Title: ZEAMMB73_Zm00001d017330, ATP-dependent Clp protease proteolytic subunit in Zea mays

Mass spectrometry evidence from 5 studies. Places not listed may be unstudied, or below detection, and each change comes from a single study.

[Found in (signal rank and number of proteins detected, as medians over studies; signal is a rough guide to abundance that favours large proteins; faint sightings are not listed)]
leaf | no. 240 of 1700 (1 study)
leaf (Zea mays with Bipolaris maydis) | no. 310 of 680 (1 study)
root | no. 800 of 1600 (2 studies, 540 to 1100)

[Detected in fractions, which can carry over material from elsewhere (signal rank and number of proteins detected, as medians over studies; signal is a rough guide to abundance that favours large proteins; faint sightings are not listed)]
leaf, depleted of abundant proteins | no. 250 of 2100 (1 study)

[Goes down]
drought (10 days) vs well-watered, in inbred B73, in RuBisCO-depleted leaf extracts of maize inbred B73: 1.7x (n=3)